Title: Uros Uroporphyrinogen-III synthase, Mus musculus

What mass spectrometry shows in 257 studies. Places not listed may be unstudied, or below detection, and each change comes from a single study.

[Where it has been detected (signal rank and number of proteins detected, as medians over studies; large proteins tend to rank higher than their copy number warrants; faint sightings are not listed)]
- reticulocytes — #600 of 2000 (1 study)
- bone marrow — #1100 of 6200 (3 studies, 790 to 1200)
- pelvis — #1100 of 6100 (1 study)
- femur — #1100 of 6200 (1 study)
- forearm bone — #1200 of 6400 (1 study)
- spleen — #1500 of 7500 (9 studies, middle half 920 to 3000)
- blood plasma — #780 of 1600 (2 studies, 580 to 990)
- calvaria — #1400 of 4600 (1 study)
- tendon — #1400 of 3600 (1 study)
- epididymal white adipose tissue — #2100 of 6200 (3 studies, 1800 to 2500)
- spinal cord — #1600 of 3500 (3 studies, 1500 to 2900)
- peripheral nerve — #1500 of 2900 (1 study)
- soleus muscle — #1900 of 4600 (4 studies, 1700 to 3000)
- muscle stem cells — #2400 of 6900 (1 study)
- rectus femoris muscle — #1500 of 2700 (1 study)
- muscle — #1800 of 3500 (1 study)
- heart — #2100 of 4400 (19 studies, middle half 2000 to 2700)
- gonadal adipose tissue — #2600 of 6400 (1 study)
- skeletal muscle — #2000 of 3700 (11 studies, middle half 1500 to 2200)
- cerebellum — #2500 of 6000 (5 studies, 1900 to 3700)
- thymus — #3000 of 7900 (2 studies, 2100 to 3900)
- late 2-cell embryo — #2500 of 5200 (2 studies, 2400 to 2500)
- heart left ventricle — #2300 of 4600 (2 studies, 2000 to 2700)
- subcutaneous white adipose tissue — #2700 of 6100 (3 studies, 2000 to 3100)
- embryonic cerebral cortex — #2700 of 6200 (2 studies, 2500 to 3000)
- cortex — #2900 of 6700 (1 study)
- spinal cord stem cell cultures — #3100 of 7700 (1 study)
- olfactory bulb — #1900 of 2800 (1 study)
- hypothalamus — #2900 of 6300 (5 studies, 1800 to 3000)
- cortical neurons (Mus musculus with West Nile virus) — #2500 of 4800 (1 study)
- adipose tissue — #3000 of 6500 (1 study)
- right ventricle — #2600 of 4900 (3 studies, 2500 to 3200)
- brain — #2800 of 5800 (28 studies, middle half 1900 to 3400)
- sciatic nerve — #2900 of 6400 (5 studies, 1700 to 4400)
- left atrium — #2700 of 5500 (1 study)
- right atrium — #2700 of 5500 (1 study)
- round spermatids — #2900 of 6100 (2 studies, 2700 to 3200)
- tibialis anterior muscle — #2000 of 3000 (1 study)
- diaphragm — #2900 of 6100 (1 study)
- hippocampus — #2700 of 5200 (18 studies, middle half 2300 to 3000)
- liver — #2800 of 5600 (46 studies, middle half 2400 to 3400)
- pancreatic islets — #2900 of 5900 (3 studies, 2700 to 3400)
- pancreatic epithelial cells — #2800 of 5400 (1 study)
- E0771 cells — #2900 of 6000 (1 study)
- quadriceps muscle — #2500 of 4200 (2 studies, 1900 to 3000)
- striatum — #2700 of 5100 (3 studies, 2600 to 3200)
- left ventricle — #2600 of 4900 (4 studies, 2500 to 3200)
- midbrain — #2800 of 5100 (1 study)
- visceral adipose tissue — #3100 of 6300 (2 studies, 2500 to 3800)
- brown adipose tissue — #3100 of 6000 (5 studies, 2400 to 3700)
- embryonic fibroblasts — #3500 of 7700 (2 studies, 3200 to 3900)
- frontal cortex — #2600 of 4200 (1 study)
- muscle-tendon junction — #2400 of 3400 (1 study)
- sublingual gland — #2500 of 3900 (1 study)
- cerebral cortex — #3400 of 7000 (5 studies, 1900 to 4100)
- submandibular gland — #2600 of 3900 (1 study)
- mini-oocytes — #3200 of 6000 (1 study)
- hippocampal neurons — #3500 of 7300 (2 studies, 1600 to 5500)
- nucleus accumbens — #3100 of 5400 (1 study)
- gastrocnemius muscle — #2700 of 4100 (3 studies, 1500 to 2800)
- calvarial osteoblasts — #3000 of 4800 (1 study)
- neuroblastoma tumor — #3900 of 8200 (2 studies, 3400 to 4300)
- podocytes — #3700 of 7400 (1 study)
- corpus callosum — #3100 of 5100 (2 studies, 2300 to 3800)
- BV-2 cells — #3900 of 8100 (1 study)
- subcutaneous adipose tissue — #3400 of 6200 (2 studies, 2600 to 4300)
- primary neurons — #4200 of 9200 (1 study)
- cortical cultures (Mus musculus with Human alphaherpesvirus 1) — #2800 of 4100 (1 study)
- cortical neurons — #3300 of 5500 (7 studies, 1800 to 4000)
- prefrontal cortex — #3600 of 6400 (1 study)
- preosteoclasts — #3400 of 5600 (1 study)
- testis — #4000 of 7800 (4 studies, 2600 to 5200)
- primary hepatocytes — #3200 of 4900 (2 studies, 3000 to 3300)
- kidney — #3700 of 6700 (10 studies, middle half 3200 to 4100)
- thalamus — #4300 of 8800 (1 study)
- dorsal root ganglion — #4300 of 8800 (2 studies, 4300 to 4400)
- kidney tubules — #3600 of 6100 (2 studies, 3400 to 3800)
- small intestine — #3400 of 5200 (1 study)
- B16-F10 cells — #4100 of 7400 (1 study)
- primary myoblasts — #3700 of 6000 (1 study)
- splenic red pulp macrophages — #3900 of 6400 (1 study)
- T cells — #3800 of 6100 (1 study)
- spinal cord neural stem cells — #3600 of 5400 (1 study)
- lung — #4400 of 7900 (7 studies, 3200 to 5000)
- pluripotent stem cells — #4100 of 7000 (1 study)
- retina — #4100 of 6900 (2 studies, 3600 to 4700)
- CD8+ T cells — #4200 of 7100 (5 studies, 3600 to 5200)
- microglia — #4200 of 7000 (3 studies, 3300 to 6400)
- gonadal white adipocytes — #4400 of 7600 (1 study)
- activated B cells — #4600 of 7800 (2 studies, 4300 to 4800)
- large intestine — #4400 of 7300 (1 study)
- CD4+ T cells — #4500 of 7400 (3 studies, 2800 to 5100)
- immortalized bone marrow-derived macrophages — #4200 of 6300 (1 study)
- Neuro-2a cells — #4500 of 7200 (2 studies, 3900 to 5200)
- spermatocytes — #4500 of 7000 (1 study)
- C2C12 cells — #4600 of 7200 (1 study)
- pancreas — #4600 of 7400 (2 studies, 4500 to 4800)
- MIN6 cells — #4900 of 8300 (1 study)
- cardiac outflow tract — #4300 of 6200 (1 study)
- astrocytes — #4300 of 6200 (1 study)
- ovary — #4800 of 7900 (1 study)
- kidney glomerulus — #5100 of 8800 (1 study)
- embryonic stem cells — #4600 of 7200 (3 studies, 2500 to 5000)
- NSC-34 cells — #4400 of 6300 (1 study)
- anterior presomitic mesoderm — #4800 of 7500 (1 study)
- posterior presomitic mesoderm — #4700 of 7400 (1 study)
- blood progenitor cells — #5000 of 8300 (1 study)
- lymph node T cells — #4700 of 7000 (1 study)
- peritoneal macrophages — #4700 of 6800 (1 study)
- somites — #4900 of 7500 (1 study)
- NIH-3T3 cells — #4700 of 6800 (1 study)
- stomach — #5000 of 7700 (3 studies, 3800 to 5200)
- hepatocytes — #5100 of 7700 (2 studies, 5000 to 5200)
- glomeruli — #5800 of 9700 (1 study)
- spermatogonia — #5100 of 7300 (1 study)
- IMG microglial cells — #5200 of 7800 (2 studies, 5100 to 5400)
- Hepa 1-6 cells — #5200 of 7800 (1 study)
- colon — #6100 of 9400 (2 studies, 5600 to 6700)

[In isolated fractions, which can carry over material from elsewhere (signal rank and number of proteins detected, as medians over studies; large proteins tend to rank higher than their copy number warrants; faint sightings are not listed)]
- hippocampus, cytosol — #1000 of 7800 (1 study)
- gonadal white adipocytes, culture medium — #1000 of 6900 (1 study)
- cerebral cortex, cytosol — #1200 of 8200 (1 study)
- cortical neuron neurites, neurites — #1200 of 4500 (1 study)
- cerebral cortex, synaptosomes — #2000 of 8100 (1 study)
- hippocampus, synaptosomes — #2000 of 8100 (1 study)

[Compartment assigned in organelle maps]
- cytoplasm — liver

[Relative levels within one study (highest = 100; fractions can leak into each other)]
- late 2-cell embryo 100, MII oocytes 99, late 1-cell embryo 91, 4-cell embryo 90, down to blastocyst 41
- spleen 100, bone marrow 91, heart 39, skeletal muscle 32, down to large intestine 11
- sciatic nerve 100, dorsal spinal cord 75, dorsal root ganglion 54, paw skin 14
- fractions of neural stem cells: cytosol 100, whole 50, nucleus 18

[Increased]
- rapamycin vs no rapamycin, both with anti-IgM + anti-CD40 + IL-4 [primary B cells from mouse lymph nodes, activated in culture]: 2.3x (n=3)
- mTOR inhibitor (5 days) vs normal E4.5 [single pre-implantation mouse embryos]: 1.6x (n=4)
- Usp30 knockout vs wild type, both restimulated with anti-CD3 for 4.5 h [in vitro activated cytotoxic T lymphocytes from mouse, maintained in IL-2]: 1.8x (n=4)
- Usp30 knockout vs wild type, both restimulated with anti-CD3 for 4.5 h plus cycloheximide [in vitro activated cytotoxic T lymphocytes from mouse, maintained in IL-2]: 1.7x (n=4)
- 50 nM rapamycin (40 h) vs DMSO in control cells [mouse EPP2 pancreatic cancer cells with doxycycline-induced Cas9]: 1.8x (n=5)
- 50 nM rapamycin (40 h) vs DMSO in Ctu1 knockout cells [mouse EPP2 pancreatic cancer cells with doxycycline-induced Cas9]: 1.5x (n=5)
- advanced NASH (fibrotic) vs normal [liver of mice]: 1.5x (n=8)
- Mov10l1 conditional knockout vs littermate control [testes of adult mice]: 1.6x (n=5)

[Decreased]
- activated vs naive [primary B cells from mouse lymph nodes]: 2x (n=3)
- anti-CD40 (40 h) vs naive [B cells purified from lymph nodes of adult C57BL/6 mice]: 1.9x (n=3)
- anti-CD40 + IL-4 (40 h) vs naive [B cells purified from lymph nodes of adult C57BL/6 mice]: 1.5x (n=3)
- anti-IgM (40 h) vs naive [B cells purified from lymph nodes of adult C57BL/6 mice]: 1.8x (n=3)
- anti-IgM + anti-CD40 (40 h) vs naive [B cells purified from lymph nodes of adult C57BL/6 mice]: 1.8x (n=3); this study has 2 more such comparisons
- adenine-induced chronic kidney disease vs control diet, both vehicle-treated [tibial bone marrow of adult male C57BL/6JCrl mice]: 1.7x (n=5)
- T-cadherin siRNA vs control siRNA [C2C12 mouse myotubes]: 1.5x (n=4)
- CD3/CD28 stimulation for 48 h vs not stimulated, Foxk1 knockout [CD8+ T cells from wild-type mice]: 1.6x (n=4)
- CRM12 C. rodentium-attached cells (6 dpi) vs uninfected [EpCAM+ colonic epithelial cells sorted from distal colon of C57BL/6 mice]: 1.3x (n=3)
- 48 h of epiblast-like cell induction vs untreated [mouse embryonic stem cells (E14TG2a) differentiated towards epiblast-like cells]: quantified only in 0 min (n=4)
- Lrrc58 siRNA B vs scramble siRNA [primary hepatocytes isolated from mouse liver, cultured]: 1.7x (n=5)
- wild-type Citrobacter rodentium infection vs uninfected [intestinal epithelial cells isolated from the colon of mice]: 1.4x (n=2)
- 24 h 2D culture of primary hepatocytes vs whole liver [primary hepatocytes isolated from liver of adult male C57BL/6NTac mice and 2D-cultured vs liver of adult male C57BL/6NTac mice]: 1.6x (n=8)
- early diplotene vs late pachytene spermatocytes [sorted male germ cells from mouse testis]: 2.8x (n=3)
- 4 weeks vs 1 week of age [spleen of C57BL/6J mice]: 2.3x (n=10)
- 8 weeks vs 4 weeks of age [spleen of C57BL/6J mice]: 2.3x (n=10)

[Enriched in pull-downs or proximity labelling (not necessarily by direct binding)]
- BIN1 isoform 1-TurboID vs cytosolic TurboID proximity labeling [streptavidin pull-downs of TurboID-biotinylated proteins from hippocampus-cortex of adult C57BL/6J mice expressing TurboID in neurons after 5 days of biotin in drinking water]: 2.1x (n=9)

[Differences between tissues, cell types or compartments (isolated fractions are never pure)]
- isolated brain endothelial cells vs full brain tissue [Mus musculus]: 5x lower (n=4)
- kidney vs liver, ZT4 [Mus musculus nuclear extract]: 4.2x higher (n=3)
- kidney vs liver, ZT7 [Mus musculus nuclear extract]: 3.2x higher (n=3)
- lung vs liver, ZT7 [Mus musculus nuclear extract]: 1.8x higher (n=3)
- nucleus vs cytosol [mouse neural stem cells]: 5.8x lower (n=4)